Homo sapiens Zinc finger C3H1 domain-containing protein (ZFC3H1) [O60293] (entries 1 to 201 of 402)

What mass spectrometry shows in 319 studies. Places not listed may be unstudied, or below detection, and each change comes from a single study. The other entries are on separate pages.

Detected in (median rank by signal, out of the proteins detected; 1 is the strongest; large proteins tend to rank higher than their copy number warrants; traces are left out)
RC-K8 cells [#1100 of 7800 (1 study)]
OCI-Ly1 cells [#1300 of 7900 (1 study)]
chorionic villi [#570 of 1500 (1 study)]
D283 Med cells [#1400 of 9600 (1 study)]
JJN-3 cells [#1400 of 8400 (1 study)]
vertebra bone marrow [#1200 of 5400 (1 study)]
NCI-H929 cells [#1600 of 8500 (1 study)]
KBM-7 cells [#1500 of 7500 (1 study)]
NALM-6 cells [#1800 of 8100 (1 study)]
pelvis bone marrow [#1600 of 5500 (1 study)]
cultured breast cell line [#1800 of 6900 (1 study)]
embryoid bodies [#1900 of 7200 (1 study)]
fibroblasts (Homo sapiens with Human betaherpesvirus 5) [#1800 of 6900 (1 study)]
MDA-MB-231-LM2 cells [#1900 of 5600 (1 study)]
KYSE-270 cells [#2400 of 8300 (1 study)]
THP-1 macrophages [#1700 of 4000 (2 studies, 630 to 2900)]
LM2 cells [#2400 of 7400 (1 study)]
decidua [#1200 of 1900 (1 study)]
heart left ventricle [#1500 of 2500 (1 study)]
MFM223 and MDA-MB-231 cells [#2400 of 6900 (1 study)]
HT-1080 cells [#2700 of 8500 (2 studies, 2400 to 3000)]
22Rv1 cells [#2300 of 6200 (2 studies, 1700 to 3000)]
pelvis [#2200 of 5400 (1 study)]
MM.1S cells [#2500 of 6900 (2 studies, 1500 to 3600)]
A549-ACE2 cells [#2500 of 6300 (1 study)]
A549-ACE2 cells (Homo sapiens with Severe acute respiratory syndrome coronavirus 2) [#2500 of 6300 (1 study)]
H460 cells [#2600 of 6500 (1 study)]
SK-BR-3 cells [#2400 of 5600 (1 study)]
THP-1 macrophages (Homo sapiens with Vaccinia virus) [#2900 of 7200 (1 study)]
U937 cells [#2800 of 6800 (2 studies, 1400 to 4300)]
CD34+ hematopoietic stem/progenitor cells [#2900 of 7000 (1 study)]
K029A cells [#2900 of 6600 (1 study)]
SU.86.86 cells [#3200 of 7900 (1 study)]
NCI-H1568 cells [#3000 of 7200 (1 study)]
N/TERT-1 keratinocytes [#3000 of 6900 (1 study)]
K562 cells [#3000 of 6900 (16 studies, middle half 2600 to 3500)]
hTERT RPE-1 cells [#3100 of 7100 (1 study)]
Flp-In T-REx 293 cells [#3300 of 8300 (1 study)]
MDA-MB-468 cells [#3300 of 8200 (2 studies, 2200 to 4400)]
HFFF-TERT fibroblasts (Homo sapiens with Human betaherpesvirus 5) [#3300 of 7800 (1 study)]
AML cells [#2800 of 5800 (2 studies, 1700 to 3900)]
MEL202 R625G-DEG cells [#3300 of 7900 (1 study)]
MDA-MB-231 cells [#3200 of 7100 (8 studies, middle half 2300 to 4300)]
HMy2.C1R cells [#3300 of 7700 (1 study)]
embryonic stem cells [#3400 of 8000 (4 studies, 2700 to 4300)]
OVCAR-8 cells [#3000 of 6300 (2 studies, 2800 to 3200)]
HL-60 cells [#2900 of 5400 (3 studies, 1700 to 3700)]
hCMEC/D3 cells [#2200 of 3200 (1 study)]
foreskin fibroblasts [#3300 of 7200 (1 study)]
SNU-C5 cells (Homo sapiens with Escherichia coli) [#3800 of 9100 (1 study)]
KCNR cells [#3700 of 8700 (1 study)]
HFFF2 cells (Homo sapiens with Human betaherpesvirus 5) [#3300 of 6800 (1 study)]
LP-1 cells [#3600 of 8100 (1 study)]
HaCaT cells (Homo sapiens with Human alphaherpesvirus 1) [#3200 of 6600 (1 study)]
skull bone marrow [#2600 of 4300 (1 study)]
pancreatic cancer cells [#3100 of 5900 (2 studies, 2100 to 4100)]
DU145 cells [#3100 of 6000 (1 study)]
HFFF-TERT fibroblasts (Homo sapiens with human cytomegalovirus) [#3100 of 5800 (1 study)]
endothelial colony forming cells [#3700 of 8300 (1 study)]
CD4+ T cells [#3600 of 7700 (2 studies, 3200 to 4000)]
T-ALL cells [#3500 of 7500 (1 study)]
SNU-C5 cells [#3700 of 8000 (1 study)]
Huh7 cells (Homo sapiens with Severe acute respiratory syndrome coronavirus 2) [#3600 of 7600 (1 study)]
HaCaT cells [#3800 of 8400 (3 studies, 3000 to 5400)]
MEG-01 cells [#3600 of 7400 (1 study)]
kidney tubular epithelial cells [#4000 of 9200 (1 study)]
vertebra [#3200 of 5700 (1 study)]
SUM159PT cells [#3400 of 6400 (3 studies, 2500 to 3400)]
TIG-3 cells [#3400 of 6700 (1 study)]
293T cells (Homo sapiens with Severe acute respiratory syndrome coronavirus 2) [#3700 of 7600 (1 study)]
THP-1 cells [#3100 of 5400 (2 studies, 2200 to 4000)]
HEK293T cells [#3600 of 7200 (16 studies, middle half 2900 to 4500)]
HEK293T cells (Homo sapiens with Severe acute respiratory syndrome coronavirus 2) [#3100 of 5200 (1 study)]
WM239A cells [#3600 of 7100 (1 study)]
293T cells [#3700 of 7600 (1 study)]
trophectoderm-like cells [#4000 of 8600 (1 study)]
A549 cells (Homo sapiens with Influenza A virus) [#4100 of 8800 (2 studies, 2200 to 5900)]
PSN1 cells [#4100 of 8900 (1 study)]
SW480 cells [#4000 of 8500 (3 studies, 3000 to 5900)]
Ewing sarcoma cells [#3700 of 7300 (1 study)]
A673 cells [#3500 of 6300 (1 study)]
HMC3 cells [#4000 of 8100 (2 studies, 2900 to 5000)]
Ewing sarcoma xenograft tumors (Homo sapiens with Mus musculus) [#3300 of 5600 (1 study)]
melanoma cells [#3800 of 7400 (1 study)]
LS1034 cells [#4000 of 7900 (1 study)]
A431 cells [#4000 of 7900 (1 study)]
HAP1 cells [#3800 of 7100 (7 studies, 2600 to 4800)]
colorectal cancer organoids [#3600 of 6300 (2 studies, 3100 to 4000)]
NCI-H660 cells [#4400 of 9500 (1 study)]
SK-MEL-2 cells [#3600 of 6600 (1 study)]
MIA PaCa-2 cells [#3700 of 6900 (4 studies, 1900 to 5500)]
LM3 cells [#3300 of 5300 (1 study)]
NB1 cells [#4100 of 8300 (2 studies, 2100 to 6200)]
JeKo-1 cells [#3400 of 5500 (1 study)]
SW620 cells [#3900 of 7200 (2 studies, 3600 to 4200)]
BE(2)-C cells [#3900 of 7400 (1 study)]
soleus muscle [#3500 of 5800 (1 study)]
mesenchymal stem cells [#3800 of 6900 (2 studies, 2900 to 4700)]
iPSC-derived endothelial cells [#3800 of 6700 (1 study)]
HCT116 cells [#4000 of 7400 (9 studies, middle half 3300 to 4100)]
fibroblasts (Homo sapiens with human cytomegalovirus) [#3800 of 6600 (1 study)]
A375 cells [#3600 of 6100 (7 studies, 2500 to 4800)]
HEK293 cells [#4200 of 8200 (13 studies, middle half 3100 to 4800)]
HFFF2 cells [#3800 of 6700 (1 study)]
MCF7 cells [#4200 of 7800 (7 studies, 2200 to 5900)]
SH-SY5Y cells [#4500 of 9000 (6 studies, 3500 to 5900)]
induced pluripotent stem cells [#4200 of 7800 (11 studies, middle half 2900 to 5000)]
A375R cells [#3500 of 5600 (1 study)]
BT-474 cells [#4200 of 7700 (2 studies, 2300 to 6000)]
Huh7 cells [#4100 of 7500 (6 studies, 2200 to 5500)]
IGROV1 cells [#3400 of 5200 (1 study)]
cultured cancer cells [#4400 of 8300 (1 study)]
A2780 cells [#4100 of 7300 (3 studies, 3200 to 4900)]
OPM-2 cells [#4300 of 8100 (1 study)]
MOLM-13 cells [#3900 of 6600 (2 studies, 2000 to 5900)]
BT-549 cells [#4200 of 7500 (1 study)]
COR-L24 cells [#4500 of 8500 (1 study)]
A549 cells [#4200 of 7300 (15 studies, middle half 3800 to 4800)]
SK-MEL-147 cells [#4400 of 8000 (1 study)]
T24 cells [#4300 of 7700 (2 studies, 3000 to 5600)]
ARPE-19 cells [#4500 of 8300 (1 study)]
iPSC-derived macrophages [#4700 of 9100 (1 study)]
A549 cells (Homo sapiens with Human adenovirus C serotype 5) [#3700 of 5600 (1 study)]
urothelial cells [#4200 of 7500 (1 study)]
fibroblasts [#4200 of 7300 (3 studies, 3100 to 5000)]
Ramos cells [#4000 of 6700 (2 studies, 3800 to 4200)]
fibroblasts (Homo sapiens with Murine respirovirus) [#4200 of 7300 (1 study)]
U2OS cells [#4400 of 8000 (5 studies, 3600 to 5400)]
MAST109 cells [#4600 of 8700 (1 study)]
Jurkat cells [#4300 of 7500 (8 studies, middle half 3500 to 4900)]
NCI-H2030 cells [#3900 of 6200 (1 study)]
PC-3 cells [#4300 of 7500 (3 studies, 3500 to 4900)]
urothelial cells (Homo sapiens with BK polyomavirus) [#4300 of 7500 (1 study)]
UM-UC-3 cells [#3600 of 5200 (1 study)]
IMR-90 cells [#4600 of 8500 (1 study)]
iPSC-derived neural cells [#4500 of 8300 (1 study)]
renal proximal tubular epithelial cells [#4300 of 7500 (1 study)]
1321N1 cells [#5200 of 11000 (1 study)]
HEK293 Flp-In cells [#4600 of 8400 (1 study)]
iPSC-derived neuronal cells [#4400 of 7600 (1 study)]
DAOY cells [#4200 of 7000 (1 study)]
H1299 cells [#4400 of 7500 (2 studies, 3800 to 5000)]
renal proximal tubular epithelial cells (Homo sapiens with BK polyomavirus) [#4400 of 7500 (1 study)]
MCF10A cells [#4000 of 6300 (3 studies, 2300 to 6000)]
MOLT-4 cells [#4000 of 6100 (1 study)]
GAMG cells [#4400 of 7400 (1 study)]
hESC-derived organoids [#4300 of 7200 (1 study)]
LPS141 cells [#4700 of 8200 (1 study)]
OVCAR-3 cells [#4800 of 8700 (2 studies, 3900 to 5600)]
lymphoma cell lines [#4900 of 9100 (1 study)]
BT-20 cells [#4600 of 8100 (1 study)]
Mast97 cells [#4900 of 8700 (1 study)]
iPSC-derived cardiomyocytes [#5500 of 11000 (1 study)]
A549 cells (Homo sapiens with Simian adenovirus Y25 with Severe acute respiratory syndrome coronavirus 2) [#4200 of 6400 (1 study)]
LS180 cells [#5500 of 11000 (1 study)]
retinal pigment epithelium [#4400 of 7100 (1 study)]
Huh7 cells (Homo sapiens with MERS coronavirus) [#4400 of 6900 (1 study)]
RKO cells [#4500 of 7300 (3 studies, 2800 to 4900)]
SEM cells [#4800 of 8100 (1 study)]
A549-hACE2 cells [#4400 of 6700 (1 study)]
A549-hACE2 cells (Homo sapiens with Severe acute respiratory syndrome coronavirus 2) [#4400 of 6700 (1 study)]
KM12 cells [#4400 of 6700 (1 study)]
HepG2 cells [#4900 of 8200 (3 studies, 4400 to 4900)]
PEO1 cells [#4300 of 6300 (1 study)]
BLM cells [#4800 of 7700 (1 study)]
mesangial cells [#4500 of 6800 (1 study)]
Huh7 cells (Homo sapiens with SARS coronavirus) [#4400 of 6500 (1 study)]
VCaP cells [#4600 of 7100 (1 study)]
skin tumor [#4400 of 6500 (1 study)]
H441 cells [#4800 of 7700 (2 studies, 4500 to 5200)]
U1 cells (Homo sapiens with Human immunodeficiency virus 1) [#4400 of 6400 (1 study)]
cancer cell lines [#4700 of 7300 (1 study)]
OV81.2 cells [#4700 of 7200 (1 study)]
SW1463 cells [#5100 of 8600 (1 study)]
SK-MEL-28 cells [#5800 of 11000 (1 study)]
TT cells [#5000 of 8100 (1 study)]
A-498 cells [#4800 of 7400 (1 study)]
Flp-In 293 cells [#5000 of 7700 (1 study)]
OECM-1 cells [#4700 of 6700 (1 study)]
TEX cells [#4700 of 6800 (1 study)]
Calu-3 cells (Homo sapiens with Severe acute respiratory syndrome coronavirus 2) [#5000 of 7500 (2 studies, 4900 to 5100)]
SW1990 cells [#4800 of 7000 (1 study)]
MD55A3 cells [#5100 of 7700 (1 study)]
MV4-11 cells [#5000 of 7400 (3 studies, 3000 to 6400)]
MCF7 and T47D cells [#5000 of 7400 (1 study)]
T-REx-293 cells [#5500 of 8900 (1 study)]
HT-29 cells [#5600 of 9100 (3 studies, 1500 to 6100)]
NCI-H1975 cells [#5300 of 7900 (1 study)]
PANC-1 cells [#5400 of 8400 (3 studies, 4000 to 6000)]
induced neurons [#5300 of 7800 (2 studies, 3800 to 6800)]
SK-N-BE(2) cells [#5200 of 7600 (1 study)]
DLD-1 cells [#6100 of 9300 (2 studies, 6000 to 6200)]
prostate cancer cells [#6300 of 9600 (1 study)]
LNCaP cells [#6000 of 8800 (1 study)]
Merkel cell carcinoma xenograft tumor (Homo sapiens with Mus musculus) [#7300 of 11000 (1 study)]

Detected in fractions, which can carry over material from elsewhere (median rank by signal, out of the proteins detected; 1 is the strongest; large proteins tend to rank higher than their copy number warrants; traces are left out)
lung, extracellular vesicles [#120 of 1800 (1 study)]
HEK293T cells, SEC61b-positive ER membrane vesicles [#290 of 1700 (1 study)]
Huh7 cells, nucleus [#600 of 4200 (1 study)]
AMO-1 cells, cell surface [#540 of 2600 (1 study)]
HEK293 cells, polysome fractions 11-20 [#570 of 2300 (1 study)]
HEK293T cells, microsomes [#920 of 5600 (1 study)]